PC O-40:10

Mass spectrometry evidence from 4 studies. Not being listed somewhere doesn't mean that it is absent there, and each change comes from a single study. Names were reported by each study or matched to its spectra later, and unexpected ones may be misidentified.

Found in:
HCT116 spheroids (Homo sapiens): 1 study
HT-29 spheroids (Homo sapiens): 1 study
ear skin (Mus musculus): 1 study
skeletal muscle (Mus musculus): 1 study
heart (Mus musculus): 1 study
lung (Mus musculus): 1 study

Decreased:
ear skin of 8-10 week old male C57BL/6J mice; Fads2 knockout vs wild type: 3.1x (n=3)
heart of 75-day-old mice; CHCHD10 S55L mutant vs wild type, both on control diet: 3.5x (n=8)